Title: PME35, Probable pectinesterase/pectinesterase inhibitor 35 in Arabidopsis thaliana [Q9LYT5]

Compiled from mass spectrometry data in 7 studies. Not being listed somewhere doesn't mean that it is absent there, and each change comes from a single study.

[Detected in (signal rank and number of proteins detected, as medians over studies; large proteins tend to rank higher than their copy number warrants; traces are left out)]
leaf trichomes  no. 45 of 940 (1 study)
whole plant  no. 2700 of 7300 (2 studies, 2500 to 2900)

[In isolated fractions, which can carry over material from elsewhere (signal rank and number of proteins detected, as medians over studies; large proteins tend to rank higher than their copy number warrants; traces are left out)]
leaf, cell wall  no. 120 of 2300 (1 study)

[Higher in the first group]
pNHP1 line vs wild type [leaves of 28-day-old Arabidopsis thaliana plants]: 1.7x (n=3)
pNHP2 line vs wild type [leaves of 28-day-old Arabidopsis thaliana plants]: 1.6x (n=3)
nitrogen starvation vs control with nitrogen, in atg5 knockout [Arabidopsis thaliana plants]: 1.6x (n=4)

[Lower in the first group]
cold acclimation vs non-acclimated [apoplastic cell wall-associated proteins extracted with CaCl2 from rosettes of Arabidopsis thaliana accession Col-0]: 3x (n=4)

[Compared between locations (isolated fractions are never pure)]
purified trichomes vs trichome-depleted leaf [Arabidopsis thaliana]: quantified only in Purified trichomes (n=4)